Mitochondrial ribosomal protein L3 (mRpL3) in Drosophila melanogaster

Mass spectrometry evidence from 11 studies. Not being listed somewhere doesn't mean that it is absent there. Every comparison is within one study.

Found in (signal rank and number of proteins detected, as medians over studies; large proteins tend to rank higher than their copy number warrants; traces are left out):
  flight muscle: no. 440 of 2200 (1 study)
  larva: no. 1500 of 5100 (2 studies)
  prepupa: no. 1900 of 6900 (1 study)
  testis: no. 2000 of 5700 (1 study)
  whole body: no. 2200 of 4900 (2 studies, 1600 to 2700)
  S2R+ cells: no. 2100 of 4200 (1 study)
  head: no. 2400 of 5300 (3 studies, 2300 to 3600)

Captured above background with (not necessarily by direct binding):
  anti-GFP pull-downs from ovaries of transgenic Drosophila melanogaster flies | Hrp48-GFP pull-down vs GFP alone | 3.7x (n=3)
  anti-GFP pull-downs from ovaries of transgenic Drosophila melanogaster flies | Vasa-GFP pull-down vs GFP alone | 4.6x (n=3)

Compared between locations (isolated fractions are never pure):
  Drosophila melanogaster | jump muscle vs flight muscle | 3.3x lower (n=2)